**Mitogen-activated protein kinase kinase 1 (MKK1) in Arabidopsis thaliana**

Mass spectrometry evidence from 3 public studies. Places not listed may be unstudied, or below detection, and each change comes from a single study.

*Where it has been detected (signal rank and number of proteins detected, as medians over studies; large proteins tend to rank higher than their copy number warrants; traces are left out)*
- whole plant; no. 6400 of 10000 (1 study)

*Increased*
- leaves of 28-day-old Arabidopsis thaliana plants | pNHP1 line vs wild type | 2.4-fold (n=3)
- leaves of 28-day-old Arabidopsis thaliana plants | pNHP2 line vs wild type | 2.2-fold (n=3)

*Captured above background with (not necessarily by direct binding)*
- streptavidin-enriched biotinylated proteins from aerial parts of estradiol-induced transgenic Arabidopsis thaliana plants | MKK1-TurboID pull-down vs TurboID alone | quantified only in MKK1-TurboID (n=3)